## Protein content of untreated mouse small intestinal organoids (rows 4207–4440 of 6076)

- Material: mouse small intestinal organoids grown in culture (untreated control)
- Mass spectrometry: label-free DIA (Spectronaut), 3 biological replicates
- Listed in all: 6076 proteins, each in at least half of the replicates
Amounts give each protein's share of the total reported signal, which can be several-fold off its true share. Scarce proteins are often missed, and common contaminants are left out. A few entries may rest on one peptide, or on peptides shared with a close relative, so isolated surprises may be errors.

| Rank | Gene | Protein id | Protein | Abundance (ppm) |
| --- | --- | --- | --- | --- |
| 4207 | Rangrf | Q9JIB0 | Ran guanine nucleotide release factor | 23 |
| 4208 | Polr3d | Q91WD1 | DNA-directed RNA polymerase III subunit RPC4 | 23 |
| 4209 | Cryz | P47199 | Quinone oxidoreductase | 23 |
| 4210 | Ppp1r14d | Q7TT52 | Protein phosphatase 1 regulatory subunit 14D | 23 |
| 4211 | Dlg3 | P70175 | Disks large homolog 3 | 23 |
| 4212 | Hsdl2 | Q2TPA8 | Hydroxysteroid dehydrogenase-like protein 2 | 23 |
| 4213 | Epb41l4b | Q9JMC8 | Band 4.1-like protein 4B | 23 |
| 4214 | Fam83b | Q0VBM2 | Protein FAM83B | 23 |
| 4215 | Apip | Q9WVQ5 | Methylthioribulose-1-phosphate dehydratase | 23 |
| 4216 | Mbnl3 | Q8R003 | Muscleblind-like protein 3 | 23 |
| 4217 | Pik3r1 | P26450 | Phosphatidylinositol 3-kinase regulatory subunit alpha | 23 |
| 4218 | Glipr2 | Q9CYL5 | Golgi-associated plant pathogenesis-related protein 1 | 23 |
| 4219 | Cox6a1 | P43024 | Cytochrome c oxidase subunit 6A1, mitochondrial | 23 |
| 4220 | Ltv1 | Q6NSQ7 | Protein LTV1 homolog | 23 |
| 4221 | Numb | Q9QZS3 | Protein numb homolog | 23 |
| 4222 | Siae | P70665 | Sialate O-acetylesterase | 23 |
| 4223 | Naa20 | P61600 | N-alpha-acetyltransferase 20 | 23 |
| 4224 | Asf1a | Q9CQE6 | Histone chaperone ASF1A | 23 |
| 4225 | Glul | P15105 | Glutamine synthetase | 23 |
| 4226 | Ralgapb | Q8BQZ4 | Ral GTPase-activating protein subunit beta | 23 |
| 4227 | Ttc27 | Q8CD92 | Tetratricopeptide repeat protein 27 | 23 |
| 4228 | Adnp | Q9Z103 | Activity-dependent neuroprotector homeobox protein | 23 |
| 4229 | Hacd2 | Q9D3B1 | Very-long-chain (3R)-3-hydroxyacyl-CoA dehydratase 2 | 23 |
| 4230 | Kdm4a | Q8BW72 | Lysine-specific demethylase 4A | 23 |
| 4231 | Pex19 | Q8VCI5 | Peroxisomal biogenesis factor 19 | 23 |
| 4232 | Trim56 | Q80VI1 | E3 ubiquitin-protein ligase TRIM56 | 23 |
| 4233 | Ccdc178 | Q8CDV0 | Coiled-coil domain-containing protein 178 | 23 |
| 4234 | Gtf2e1 | Q9D0D5 | General transcription factor IIE subunit 1 | 23 |
| 4235 | Spns1 | Q8R0G7 | Protein spinster homolog 1 | 23 |
| 4236 | Glmn | Q8BZM1 | Glomulin | 22 |
| 4237 | Hspa1l | P16627 | Heat shock 70 kDa protein 1-like | 22 |
| 4238 | Zranb2 | Q9R020 | Zinc finger Ran-binding domain-containing protein 2 | 22 |
| 4239 | Trappc6a | Q78XR0 | Trafficking protein particle complex subunit 6A | 22 |
| 4240 | Flad1 | Q8R123 | FAD synthase | 22 |
| 4241 | Myo7a | P97479 | Unconventional myosin-VIIa | 22 |
| 4242 | Rnf149 | Q3U2C5 | E3 ubiquitin-protein ligase RNF149 | 22 |
| 4243 | Anks1a | P59672 | Ankyrin repeat and SAM domain-containing protein 1A | 22 |
| 4244 | Ehmt2 | Q9Z148 | Histone-lysine N-methyltransferase EHMT2 | 22 |
| 4245 | Pwp1 | Q99LL5 | Periodic tryptophan protein 1 homolog | 22 |
| 4246 | Qtrt2 | B8ZXI1 | Queuine tRNA-ribosyltransferase accessory subunit 2 | 22 |
| 4247 | Cds1 | P98191 | Phosphatidate cytidylyltransferase 1 | 22 |
| 4248 | Kdelr1 | Q99JH8 | ER lumen protein-retaining receptor 1 | 22 |
| 4249 | Bad | Q61337 | Bcl2-associated agonist of cell death | 22 |
| 4250 | Exoc1 | Q8R3S6 | Exocyst complex component 1 | 22 |
| 4251 | Stau1 | Q9Z108 | Double-stranded RNA-binding protein Staufen homolog 1 | 22 |
| 4252 | Rnf186 | Q9D241 | E3 ubiquitin-protein ligase RNF186 | 22 |
| 4253 | Znhit6 | Q3UFB2 | Box C/D snoRNA protein 1 | 22 |
| 4254 | Exoc7 | O35250 | Exocyst complex component 7 | 22 |
| 4255 | Rbm28 | Q8CGC6 | RNA-binding protein 28 | 22 |
| 4256 | Mpp7 | Q8BVD5 | MAGUK p55 subfamily member 7 | 22 |
| 4257 | Grhl2 | Q8K5C0 | Grainyhead-like protein 2 homolog | 22 |
| 4258 | Tmem177 | Q8BPE4 | Transmembrane protein 177 | 22 |
| 4259 | Psme3ip1 | Q91WE2 | PSME3-interacting protein | 22 |
| 4260 | Tacc3 | Q9JJ11 | Transforming acidic coiled-coil-containing protein 3 | 22 |
| 4261 | Ints6 | Q6PCM2 | Integrator complex subunit 6 | 22 |
| 4262 | Mtrf1l | Q8BJU9 | Peptide chain release factor 1-like, mitochondrial | 22 |
| 4263 | Tor1a | Q9ER39 | Torsin-1A | 22 |
| 4264 | Zfx | P17012 | Zinc finger X-chromosomal protein | 22 |
| 4265 | Ddx59 | Q9DBN9 | Probable ATP-dependent RNA helicase DDX59 | 22 |
| 4266 | Polr3f | Q921X6 | DNA-directed RNA polymerase III subunit RPC6 | 22 |
| 4267 | Zfpl1 | Q9DB43 | Zinc finger protein-like 1 | 22 |
| 4268 | Cetn3 | O35648 | Centrin-3 | 22 |
| 4269 | Pithd1 | Q8BWR2 | PITH domain-containing protein 1 | 22 |
| 4270 | Rhoc | Q62159 | Rho-related GTP-binding protein RhoC | 22 |
| 4271 | Tmed1 | Q3V009 | Transmembrane emp24 domain-containing protein 1 | 22 |
| 4272 | Foxk1 | P42128 | Forkhead box protein K1 | 22 |
| 4273 | Mto1 | Q923Z3 | 5-taurinomethyluridine-[tRNA] synthase subunit MTO1, mitochondrial | 22 |
| 4274 | Virma | A2AIV2 | Protein virilizer homolog | 22 |
| 4275 | Ddx50 | Q99MJ9 | ATP-dependent RNA helicase DDX50 | 22 |
| 4276 | Casp9 | Q8C3Q9 | Caspase-9 | 22 |
| 4277 | Tmem126b | Q9D1R1 | Complex I assembly factor TMEM126B, mitochondrial | 22 |
| 4278 | Fhip1b | Q3U2I3 | FHF complex subunit HOOK-interacting protein 1B | 22 |
| 4279 | Gsn | P13020 | Gelsolin | 22 |
| 4280 | Polr1e | Q8K202 | DNA-directed RNA polymerase I subunit RPA49 | 22 |
| 4281 | Gins3 | Q9CY94 | DNA replication complex GINS protein PSF3 | 22 |
| 4282 | Nt5c3b | Q3UFY7 | 7-methylguanosine phosphate-specific 5'-nucleotidase | 22 |
| 4283 | Tnks1bp1 | P58871 | 182 kDa tankyrase-1-binding protein | 22 |
| 4284 | Limd1 | Q9QXD8 | LIM domain-containing protein 1 | 22 |
| 4285 | Sumo3 | Q9Z172 | Small ubiquitin-related modifier 3 | 22 |
| 4286 | Nmes1 | Q810Q5 | Normal mucosa of esophagus-specific gene 1 protein | 22 |
| 4287 | Cftr | P26361 | Cystic fibrosis transmembrane conductance regulator | 22 |
| 4288 | Fmr1 | P35922 | Fragile X messenger ribonucleoprotein 1 | 22 |
| 4289 | Trmt11 | Q9CWH5 | tRNA (guanine(10)-N(2))-methyltransferase TRMT11 | 22 |
| 4290 | Yif1b | Q9CX30 | Protein YIF1B | 22 |
| 4291 | Slc9a1 | Q61165 | Sodium/hydrogen exchanger 1 | 22 |
| 4292 | Anapc1 | P53995 | Anaphase-promoting complex subunit 1 | 22 |
| 4293 | Mrpl33 | Q9CQP0 | Large ribosomal subunit protein bL33m | 22 |
| 4294 | Pip4p1 | Q3TWL2 | Type 1 phosphatidylinositol 4,5-bisphosphate 4-phosphatase | 22 |
| 4295 | Sfxn2 | Q925N2 | Sideroflexin-2 | 22 |
| 4296 | Ap4s1 | Q9WVL1 | AP-4 complex subunit sigma-1 | 22 |
| 4297 | Pars2 | Q8CFI5 | Probable proline--tRNA ligase, mitochondrial | 22 |
| 4298 | Mrpl30 | Q9D7N6 | Large ribosomal subunit protein uL30m | 22 |
| 4299 | Safb2 | Q80YR5 | Scaffold attachment factor B2 | 22 |
| 4300 | Bcar1 | Q61140 | Breast cancer anti-estrogen resistance protein 1 | 22 |
| 4301 | Trmu | Q9DAT5 | Mitochondrial tRNA-specific 2-thiouridylase 1 | 22 |
| 4302 | Spen | Q62504 | Msx2-interacting protein | 22 |
| 4303 | Mecp2 | Q9Z2D6 | Methyl-CpG-binding protein 2 | 22 |
| 4304 | Prkaa2 | Q8BRK8 | 5'-AMP-activated protein kinase catalytic subunit alpha-2 | 22 |
| 4305 | Ano10 | Q8BH79 | Anoctamin-10 | 22 |
| 4306 | Dnajb6 | O54946 | DnaJ homolog subfamily B member 6 | 22 |
| 4307 | Baz2a | Q91YE5 | Bromodomain adjacent to zinc finger domain protein 2A | 22 |
| 4308 | Trappc2 | Q9CQP2 | Trafficking protein particle complex subunit 2 | 22 |
| 4309 | Q80WR5 | Q80WR5 | UPF0688 protein C1orf174 homolog | 22 |
| 4310 | Dcp1a | Q91YD3 | mRNA-decapping enzyme 1A | 22 |
| 4311 | Tm6sf2 | Q8R1J1 | Transmembrane 6 superfamily member 2 | 22 |
| 4312 | Acot2 | Q9QYR9 | Acyl-coenzyme A thioesterase 2, mitochondrial | 22 |
| 4313 | Washc1 | Q8VDD8 | WASH complex subunit 1 | 22 |
| 4314 | Guf1 | Q8C3X4 | Translation factor Guf1, mitochondrial | 22 |
| 4315 | Impa2 | Q91UZ5 | Inositol monophosphatase 2 | 22 |
| 4316 | Itsn2 | Q9Z0R6 | Intersectin-2 | 22 |
| 4317 | Med20 | Q9R0X0 | Mediator of RNA polymerase II transcription subunit 20 | 22 |
| 4318 | Ncaph2 | Q8BSP2 | Condensin-2 complex subunit H2 | 22 |
| 4319 | Klc1 | O88447 | Kinesin light chain 1 | 22 |
| 4320 | Ldb1 | P70662 | LIM domain-binding protein 1 | 22 |
| 4321 | Maco1 | Q7TQE6 | Macoilin | 22 |
| 4322 | Cetn2 | Q9R1K9 | Centrin-2 | 21 |
| 4323 | Htt | P42859 | Huntingtin | 21 |
| 4324 | Alg3 | Q8K2A8 | Dol-P-Man:Man(5)GlcNAc(2)-PP-Dol alpha-1,3-mannosyltransferase | 21 |
| 4325 | Slc11a2 | P49282 | Natural resistance-associated macrophage protein 2 | 21 |
| 4326 | Slc2a5 | Q9WV38 | Solute carrier family 2, facilitated glucose transporter member 5 | 21 |
| 4327 | Tspan15 | F7BWT7 | Tetraspanin-15 | 21 |
| 4328 | Fbxo30 | Q8BJL1 | F-box only protein 30 | 21 |
| 4329 | Fam91a1 | Q3UVG3 | Protein FAM91A1 | 21 |
| 4330 | Cog5 | Q8C0L8 | Conserved oligomeric Golgi complex subunit 5 | 21 |
| 4331 | Map2k6 | P70236 | Dual specificity mitogen-activated protein kinase kinase 6 | 21 |
| 4332 | Mrgbp | Q9DAT2 | MRG/MORF4L-binding protein | 21 |
| 4333 | Gabarapl1/Gabarap | Q8R3R8 | Gamma-aminobutyric acid receptor-associated protein-like 1 | 21 |
| 4334 | Lage3 | Q9CR70 | EKC/KEOPS complex subunit Lage3 | 21 |
| 4335 | Clptm1l | Q8BXA5 | Lipid scramblase CLPTM1L | 21 |
| 4336 | Dnajc24 | Q91ZF0 | DnaJ homolog subfamily C member 24 | 21 |
| 4337 | Sirt4 | Q8R216 | NAD-dependent protein lipoamidase sirtuin-4, mitochondrial | 21 |
| 4338 | Rcor1 | Q8CFE3 | REST corepressor 1 | 21 |
| 4339 | Mgme1 | Q9CXC3 | Mitochondrial genome maintenance exonuclease 1 | 21 |
| 4340 | Ctc1 | Q5SUQ9 | CST complex subunit CTC1 | 21 |
| 4341 | Cep43 | Q66JX5 | Centrosomal protein 43 | 21 |
| 4342 | Ngly1 | Q9JI78 | Peptide-N(4)-(N-acetyl-beta-glucosaminyl)asparagine amidase | 21 |
| 4343 | Stab2 | Q8R4U0 | Stabilin-2 | 21 |
| 4344 | Rbm7 | Q9CQT2 | RNA-binding protein 7 | 21 |
| 4345 | Kntc1 | Q8C3Y4 | Kinetochore-associated protein 1 | 21 |
| 4346 | Nol10 | Q5RJG1 | Nucleolar protein 10 | 21 |
| 4347 | Ngdn | Q9DB96 | Neuroguidin | 21 |
| 4348 | Dcun1d5 | Q9CXV9 | DCN1-like protein 5 | 21 |
| 4349 | Pstk | Q8BP74 | L-seryl-tRNA(Sec) kinase | 21 |
| 4350 | Thada | A8C756 | tRNA (32-2'-O)-methyltransferase regulator THADA | 21 |
| 4351 | Dtd1 | Q9DD18 | D-aminoacyl-tRNA deacylase 1 | 21 |
| 4352 | Gga1 | Q8R0H9 | ADP-ribosylation factor-binding protein GGA1 | 21 |
| 4353 | Col18a1 | P39061 | Collagen alpha-1(XVIII) chain | 21 |
| 4354 | Galt | Q03249 | Galactose-1-phosphate uridylyltransferase | 21 |
| 4355 | Pi4kb | Q8BKC8 | Phosphatidylinositol 4-kinase beta | 21 |
| 4356 | Trim31 | Q8R0K2 | E3 ubiquitin-protein ligase TRIM31 | 21 |
| 4357 | Snapin | Q9Z266 | SNARE-associated protein Snapin | 21 |
| 4358 | Cox16 | Q9CR63 | Cytochrome c oxidase assembly protein COX16 homolog, mitochondrial | 21 |
| 4359 | Med24 | Q99K74 | Mediator of RNA polymerase II transcription subunit 24 | 21 |
| 4360 | Q3TQI7 | Q3TQI7 | Splicing factor C9orf78 homolog | 21 |
| 4361 | Morc2a | Q69ZX6 | ATPase MORC2A | 21 |
| 4362 | Trim24 | Q64127 | Transcription intermediary factor 1-alpha | 21 |
| 4363 | Cox7a1 | P56392 | Cytochrome c oxidase subunit 7A1, mitochondrial | 21 |
| 4364 | Yif1a | Q91XB7 | Protein YIF1A | 21 |
| 4365 | Tdrd1 | Q99MV1 | Tudor domain-containing protein 1 | 21 |
| 4366 | DSCC1 | Q14AI0 | Sister chromatid cohesion protein DCC1 | 21 |
| 4367 | Vps13a | Q5H8C4 | Intermembrane lipid transfer protein VPS13A | 21 |
| 4368 | Nhlrc3 | Q8CCH2 | NHL repeat-containing protein 3 | 21 |
| 4369 | Ephb3 | P54754 | Ephrin type-B receptor 3 | 21 |
| 4370 | Tmem147 | Q9CQG6 | BOS complex subunit TMEM147 | 21 |
| 4371 | Rbbp6 | P97868 | E3 ubiquitin-protein ligase RBBP6 | 21 |
| 4372 | Pole | Q9WVF7 | DNA polymerase epsilon catalytic subunit A | 21 |
| 4373 | Pou2f1 | P25425 | POU domain, class 2, transcription factor 1 | 21 |
| 4374 | Adh4 | Q9QYY9 | All-trans-retinol dehydrogenase [NAD(+)] ADH4 | 21 |
| 4375 | Rprd1a | Q8VDS4 | Regulation of nuclear pre-mRNA domain-containing protein 1A | 21 |
| 4376 | Ugt1a9 | Q62452 | UDP-glucuronosyltransferase 1A9 | 21 |
| 4377 | Serpinh1 | P19324 | Serpin H1 | 21 |
| 4378 | Fiz1 | Q9WTJ4 | Flt3-interacting zinc finger protein 1 | 21 |
| 4379 | Klf3 | Q60980 | Krueppel-like factor 3 | 21 |
| 4380 | Cpe | Q00493 | Carboxypeptidase E | 21 |
| 4381 | Cdca7 | Q9D0M2 | Cell division cycle-associated protein 7 | 21 |
| 4382 | Bckdhb | Q6P3A8 | 2-oxoisovalerate dehydrogenase subunit beta, mitochondrial | 21 |
| 4383 | Zmym2 | Q9CU65 | Zinc finger MYM-type protein 2 | 20 |
| 4384 | Nosip | Q9D6T0 | Nitric oxide synthase-interacting protein | 20 |
| 4385 | Slc35e1 | Q8CD26 | Solute carrier family 35 member E1 | 20 |
| 4386 | Sidt2 | Q8CIF6 | SID1 transmembrane family member 2 | 20 |
| 4387 | Dhx29 | Q6PGC1 | ATP-dependent RNA helicase DHX29 | 20 |
| 4388 | Ints2 | Q80UK8 | Integrator complex subunit 2 | 20 |
| 4389 | Slc26a6 | Q8CIW6 | Solute carrier family 26 member 6 | 20 |
| 4390 | Prc1 | Q99K43 | Protein regulator of cytokinesis 1 | 20 |
| 4391 | Dennd10 | Q9D8N2 | DENN domain-containing protein 10 | 20 |
| 4392 | Cep55 | Q8BT07 | Centrosomal protein of 55 kDa | 20 |
| 4393 | Smpd3 | Q9JJY3 | Sphingomyelin phosphodiesterase 3 | 20 |
| 4394 | Cobl | Q5NBX1 | Protein cordon-bleu | 20 |
| 4395 | Card19 | Q9D1I2 | Caspase recruitment domain-containing protein 19 | 20 |
| 4396 | Chek1 | O35280 | Serine/threonine-protein kinase Chk1 | 20 |
| 4397 | Pla2g12b | Q99P27 | Group XIIB secretory phospholipase A2-like protein | 20 |
| 4398 | Cyp20a1 | Q8BKE6 | Cytochrome P450 20A1 | 20 |
| 4399 | Erc1 | Q99MI1 | ELKS/Rab6-interacting/CAST family member 1 | 20 |
| 4400 | Dock11 | A2AF47 | Dedicator of cytokinesis protein 11 | 20 |
| 4401 | Dlgap5 | Q8K4R9 | Disks large-associated protein 5 | 20 |
| 4402 | Malsu1 | Q9CWV0 | Mitochondrial assembly of ribosomal large subunit protein 1 | 20 |
| 4403 | Svil | Q8K4L3 | Supervillin | 20 |
| 4404 | Col7a1 | Q63870 | Collagen alpha-1(VII) chain | 20 |
| 4405 | Lmtk2 | Q3TYD6 | Serine/threonine-protein kinase LMTK2 | 20 |
| 4406 | Tep1 | P97499 | Telomerase protein component 1 | 20 |
| 4407 | Rras | P10833 | Ras-related protein R-Ras | 20 |
| 4408 | Ccdc43 | Q9CR29 | Coiled-coil domain-containing protein 43 | 20 |
| 4409 | Washc4 | Q3UMB9 | WASH complex subunit 4 | 20 |
| 4410 | Ptcd1 | Q8C2E4 | Pentatricopeptide repeat-containing protein 1, mitochondrial | 20 |
| 4411 | Wbp4 | Q61048 | WW domain-binding protein 4 | 20 |
| 4412 | Med23 | Q80YQ2 | Mediator of RNA polymerase II transcription subunit 23 | 20 |
| 4413 | Ercc3 | P49135 | General transcription and DNA repair factor IIH helicase/translocase subunit XPB | 20 |
| 4414 | H2-T3 | P14432 | H-2 class I histocompatibility antigen, TLA(B) alpha chain | 20 |
| 4415 | Tspan14 | Q8QZY6 | Tetraspanin-14 | 20 |
| 4416 | Btd | Q8CIF4 | Biotinidase | 20 |
| 4417 | Cybc1 | Q3TYS2 | Cytochrome b-245 chaperone 1 | 20 |
| 4418 | Arl15 | Q8BGR6 | ADP-ribosylation factor-like protein 15 | 20 |
| 4419 | Anxa10 | Q9QZ10 | Annexin A10 | 20 |
| 4420 | Atp2a3 | Q64518 | Sarcoplasmic/endoplasmic reticulum calcium ATPase 3 | 20 |
| 4421 | Eri1 | Q7TMF2 | 3'-5' exoribonuclease 1 | 20 |
| 4422 | Rdh14 | Q9ERI6 | Retinol dehydrogenase 14 | 20 |
| 4423 | Prelid1 | Q8R107 | PRELI domain-containing protein 1, mitochondrial | 20 |
| 4424 | Gcnt3 | Q5JCT0 | Beta-1,3-galactosyl-O-glycosyl-glycoprotein beta-1,6-N-acetylglucosaminyltransferase 3 | 20 |
| 4425 | Arhgap12 | Q8C0D4 | Rho GTPase-activating protein 12 | 20 |
| 4426 | Setd6 | Q9CWY3 | N-lysine methyltransferase SETD6 | 20 |
| 4427 | Nucb2 | P81117 | Nucleobindin-2 | 20 |
| 4428 | Ctss | O70370 | Cathepsin S | 20 |
| 4429 | Tdp1 | Q8BJ37 | Tyrosyl-DNA phosphodiesterase 1 | 20 |
| 4430 | Bcl11b | Q99PV8 | B-cell lymphoma/leukemia 11B | 20 |
| 4431 | Fam118b | Q8C569 | Protein FAM118B | 20 |
| 4432 | Phc2 | Q9QWH1 | Polyhomeotic-like protein 2 | 20 |
| 4433 | Rbbp9 | O88851 | Serine hydrolase RBBP9 | 20 |
| 4434 | Amfr | Q9R049 | E3 ubiquitin-protein ligase AMFR | 20 |
| 4435 | Rhbdd1 | Q8BHC7 | Rhomboid-related protein 4 | 20 |
| 4436 | Abcg8 | Q9DBM0 | ATP-binding cassette sub-family G member 8 | 20 |
| 4437 | Dmac2 | Q9D7K5 | Distal membrane-arm assembly complex protein 2 | 20 |
| 4438 | Taf6 | Q62311 | Transcription initiation factor TFIID subunit 6 | 20 |
| 4439 | Eif2ak2 | Q03963 | Interferon-induced, double-stranded RNA-activated protein kinase | 20 |
| 4440 | Q8K039 | Q8K039 | Uncharacterized protein KIAA1143 homolog | 20 |